# Homo sapiens DMBT1 – Scavenger receptor cysteine-rich domain-containing protein DMBT1

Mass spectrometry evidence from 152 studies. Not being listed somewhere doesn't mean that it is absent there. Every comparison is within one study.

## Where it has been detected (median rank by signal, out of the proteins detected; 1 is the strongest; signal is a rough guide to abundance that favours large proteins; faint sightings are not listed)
* municipal wastewater influent (microbial community with Homo sapiens)	rank 19 of 9000 (1 study)
* tear fluid and conjunctival cells	rank 9 of 1100 (1 study)
* tear fluid	rank 19 of 1800 (9 studies, middle half 17 to 43)
* feces (microbial community with Homo sapiens)	rank 12 of 500 (4 studies, 10 to 57)
* choroid plexus organoids	rank 53 of 6300 (1 study)
* sputum	rank 23 of 960 (5 studies, 10 to 54)
* feces	rank 19 of 610 (1 study)
* bronchoalveolar lavage fluid	rank 34 of 1800 (5 studies, 31 to 400)
* ocular surface	rank 33 of 1600 (1 study)
* saliva (microbial community with Homo sapiens)	rank 31 of 1100 (1 study)
* stool	rank 19 of 370 (1 study)
* saliva	rank 22 of 500 (16 studies, middle half 18 to 32)
* stool microbiome (microbial community with Homo sapiens)	rank 29 of 720 (1 study)
* dental plaque (microbial community with Homo sapiens)	rank 57 of 2500 (1 study)
* amniotic fluid cells	rank 59 of 1800 (3 studies, 31 to 620)
* olfactory mucosa	rank 82 of 3300 (1 study)
* upper respiratory tract swabs (Homo sapiens with Severe acute respiratory syndrome coronavirus 2)	rank 96 of 1200 (1 study)
* nasal secretions	rank 110 of 1400 (1 study)
* jejunal mucosa	rank 250 of 6400 (1 study)
* Capan-2 cells	rank 150 of 2200 (1 study)
* nasal mucosa	rank 190 of 2400 (2 studies, 180 to 200)
* bronchoalveolar lavage fluid (Homo sapiens with Severe acute respiratory syndrome coronavirus 2)	rank 110 of 720 (1 study)
* gut microbiome (microbial community with Homo sapiens)	rank 120 of 790 (1 study)
* dental calculus (microbial community with Homo sapiens)	rank 44 of 74 (2 studies, 43 to 44)
* buccal epithelial cells	rank 120 of 440 (1 study)
* honeycomb cyst airway	rank 400 of 3500 (1 study)
* intestine	rank 420 of 2400 (2 studies, 150 to 690)
* CFPAC-1 cells	rank 430 of 2300 (1 study)
* pancreatic stroma	rank 720 of 5300 (1 study)
* pancreatic tumor epithelium	rank 580 of 3200 (1 study)
* gingival crevicular fluid (Homo sapiens with microbial community)	rank 520 of 2500 (1 study)
* pancreatic tumor	rank 750 of 5100 (4 studies, 390 to 3000)
* epithelium overlying fibroblastic foci	rank 560 of 2500 (1 study)
* colon organoids	rank 990 of 7500 (1 study)
* alveoli	rank 460 of 1400 (1 study)
* urine	rank 580 of 2200 (3 studies, 470 to 1500)
* duodenum	rank 460 of 1300 (2 studies, 360 to 550)
* ileum	rank 760 of 3500 (1 study)
* gastric tumor stroma	rank 520 of 1500 (1 study)
* intestinal organoids	rank 460 of 1200 (2 studies, 440 to 480)
* inner limiting membrane	rank 350 of 670 (1 study)
* appendix	rank 620 of 2000 (1 study)
* gingival crevicular fluid	rank 420 of 880 (1 study)
* thrombus	rank 700 of 2300 (1 study)
* colon	rank 1100 of 4800 (3 studies, 670 to 2400)
* colorectal adenoma	rank 1100 of 5200 (2 studies, 920 to 1300)
* epiretinal membrane	rank 530 of 1200 (1 study)
* ovary	rank 750 of 2300 (1 study)
* uterine fluid	rank 780 of 2400 (1 study)
* iPSC-derived cardioids	rank 1200 of 4600 (1 study)
* metastatic pancreatic ductal adenocarcinoma tumor	rank 1600 of 7000 (1 study)
* proximal colon	rank 770 of 1600 (1 study)
* terminal ileum	rank 780 of 1500 (1 study)
* CaOV3 cells	rank 1500 of 5000 (1 study)
* gastric tumor tissue	rank 900 of 1500 (1 study)
* colorectal tumor	rank 1700 of 5100 (4 studies, 910 to 2300)
* small airway	rank 1200 of 2600 (1 study)
* intestinal epithelial cell monolayers	rank 1800 of 5500 (1 study)
* lung	rank 2100 of 7300 (4 studies, 660 to 3600)
* patient-derived tumoroids	rank 2000 of 6600 (1 study)
* lung tumor	rank 2000 of 5900 (2 studies, 1500 to 2500)
* liver metastasis	rank 2500 of 7000 (1 study)
* ascending colon	rank 1500 of 2300 (1 study)
* soleus muscle	rank 2000 of 3600 (1 study)
* exocrine pancreas parenchyma	rank 1700 of 2500 (1 study)
* EGI-1 cells	rank 2600 of 5800 (1 study)
* ovarian tumor	rank 2700 of 6400 (1 study)
* head and neck squamous cell carcinoma tumor	rank 3300 of 9200 (1 study)
* pancreas	rank 2700 of 6300 (2 studies, 2600 to 2900)
* BT-20 cells	rank 2300 of 4000 (1 study)
* gastric cancer cell lines	rank 3200 of 7500 (1 study)
* keratinocytes	rank 2500 of 4300 (1 study)
* intestinal organoid monolayers (Homo sapiens with microbial community)	rank 3100 of 6300 (1 study)
* breast tumor	rank 3200 of 6700 (1 study)
* tumor	rank 3500 of 6200 (1 study)
* bile duct	rank 3100 of 4600 (1 study)
* transplanted colon organoids	rank 3200 of 4700 (1 study)
* enteroids	rank 3800 of 6300 (1 study)
* breast	rank 4300 of 7300 (1 study)
* cancer-associated fibroblasts	rank 4400 of 6400 (1 study)

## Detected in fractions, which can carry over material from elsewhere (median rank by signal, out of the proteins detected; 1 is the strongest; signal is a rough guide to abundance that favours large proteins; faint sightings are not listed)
* amniotic fluid, extracellular vesicles	rank 2 of 3400 (3 studies, 1 to 9)
* saliva, extracellular vesicles	rank 4 of 900 (2 studies, 3 to 6)
* bronchoalveolar lavage fluid, depleted of abundant proteins	rank 25 of 1200 (2 studies, 9 to 41)
* wastewater, soluble fraction (Homo sapiens with Sus scrofa with Gallus gallus with Bos taurus with Rattus norvegicus with Mus musculus)	rank 42 of 620 (1 study)
* neutrophils, neutrophil extracellular traps	rank 60 of 640 (1 study)
* amniotic fluid, depleted of abundant proteins (Homo sapiens with Human cytomegalovirus)	rank 93 of 960 (1 study)
* MDA-MB-231 cells, exosomes	rank 70 of 530 (1 study)
* pancreatic cancer cell lines, culture medium	rank 220 of 4100 (1 study)
* salivary pellicle, 3-min pellicle	rank 100 of 350 (1 study)
* MDA-MB-231 cells, extracellular vesicles	rank 210 of 1400 (2 studies, 140 to 280)
* HCT116 cells, extracellular vesicles	rank 160 of 630 (1 study)
* salivary pellicle, pellicle	rank 130 of 450 (1 study)
* bronchial epithelial cells, mucus	rank 440 of 4000 (1 study)
* colorectal cancer organoids, culture medium	rank 530 of 3700 (1 study)
* RL95-2 cells, extracellular vesicles	rank 360 of 1400 (1 study)
* lung, extracellular vesicles	rank 460 of 1800 (1 study)
* lung cancer cell lines, culture medium	rank 990 of 4100 (1 study)

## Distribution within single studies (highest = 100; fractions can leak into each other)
* HCC70 cells 100, HCC1937 cells 16, BT-549 cells 10, HCC1954 cells 10, down to LCC2 cells 8
* CaOV3 cells 100
* fractions of MDA-MB-231 cells: small extracellular vesicles 100, large extracellular vesicles 32, blebbisomes 5, motile vesicles 5

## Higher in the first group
* Crohn's disease affected area vs control [ascending colon biopsies from pediatric patients]: 4.4× (n=32)
* ulcerative colitis affected area vs control [ascending colon biopsies from pediatric patients]: 4.2× (n=30)
* Crohn's disease affected area vs non-affected area [ascending colon biopsies from pediatric patients]: 3.4× (n=32)
* colorectal cancer tumor vs adjacent normal tissue [colon tissue from colorectal cancer patients]: 3.4× (n=45)
* inflamed Crohn's disease vs non-IBD control [colon mucosa from surgical resections of humans]: 8.2× (n=8)
* differentiated cells vs stem cells [differentiated epithelial cells of human colon organoids grown in vitro vs stem cells of human colon organoids grown in vitro]: 2.9× (n=3)
* goblet cells vs stem cells [goblet cells of human colon organoids grown in vitro vs stem cells of human colon organoids grown in vitro]: 3.1× (n=3)
* neoplastic parenchyma vs histologically healthy acinar parenchyma [microdissected parenchymal regions of pancreas from pancreatic ductal adenocarcinoma patients]: 2.1× (n=9)
* Crohn's disease vs healthy control [intestinal biopsies (ileum or colon) from newly diagnosed, treatment-naive patients and healthy controls]: 6.5× (n=67)
* basal-out suspension culture vs Matrigel culture, both in differentiation medium for 6 days [human jejunal enteroids derived from adult stem cells]: 1200× (n=4)
* apical-out suspension culture vs Matrigel culture, both in differentiation medium for 6 days [human jejunal enteroids derived from adult stem cells]: 15× (n=4)
* idiopathic pulmonary fibrosis vs non-ILD control [insoluble ECM fraction of human lung tissue]: 6.5× (n=5)
* signet ring carcinoma cells vs non-cancerous epithelial cells [laser-microdissected cells from formalin-fixed prostate tissue of a patient with signet ring cell carcinoma]: quantified only in signet ring cells (n=3)
* 1 month after non-surgical periodontal treatment vs before treatment [saliva of adults with stage III grade C periodontitis]: 2.4× (n=10)
* 6 months after non-surgical periodontal treatment vs before treatment [saliva of adults with stage III grade C periodontitis]: 2.5× (n=10)
* abrocitinib 4 weeks vs before treatment, lesional skin [skin tape strips from adults with moderate-to-severe atopic dermatitis, abrocitinib arm]: 1.8× (n=11)
* primary ciliary dyskinesia vs cystic fibrosis before therapy [sputum of adults and adolescents]: 2.4× (n=29)
* primary ciliary dyskinesia vs cystic fibrosis on elexacaftor/tezacaftor/ivacaftor therapy [sputum of adults and adolescents]: 2.2× (n=29)
* Crohn's disease vs healthy controls [urine of human adults]: 2.4× (n=50)

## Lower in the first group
* Plasmax vs DMEM culture medium [human MDA-MB-231BR breast cancer cells]: quantified only in DMEM (n=3)
* hypoxia vs normoxia, both at pH 7.4 [human SW1222 colorectal cancer cells]: 2.7× (n=3)

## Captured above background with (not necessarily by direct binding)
* StcE E447D pull-down vs unenriched lysate [StcE E447D mucin pull-downs from human Capan-2 pancreatic cancer cell lysate vs human Capan-2 pancreatic cancer cell lysate]: 1700× (n=3)
* 3D spheroids (tumor-initiating cell enriched) vs 2D culture [human L3.6pl pancreatic cancer cells]: 5.8× (n=2)
* 3D spheroids (tumor-initiating cell enriched) vs 2D culture [human L3.6sl pancreatic cancer cells]: 6.3× (n=2)

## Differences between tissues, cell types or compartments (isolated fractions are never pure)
* P1 subpopulation vs unfractionated bulk sEVs [Homo sapiens cardiac progenitor cells extracellular vesicles]: 2.4× lower (n=4)
* P2 subpopulation vs unfractionated bulk sEVs [Homo sapiens cardiac progenitor cells extracellular vesicles]: 2.7× higher (n=4)
* P1 vs P2 subpopulation [small extracellular vesicles from human cardiac progenitor cell cultures, SEC-separated]: 6.1× lower (n=4)
* P3 vs P2 subpopulation [small extracellular vesicles from human cardiac progenitor cell cultures, SEC-separated]: 2.3× lower (n=4)
* fibroblastic foci vs IPF alveoli [laser-capture microdissected formalin-fixed lung tissue from humans]: 12× lower (n=12)
* KURAMOCHI vs CAOV3 cells [Homo sapiens]: quantified only in CAOV3 (n=6)
* MoVes vs small EVs [extracellular vesicles from human MDA-MB-231 breast cancer cells]: 19× lower (n=3)
* stroma vs tumor epithelium [Homo sapiens]: 17× lower (n=15)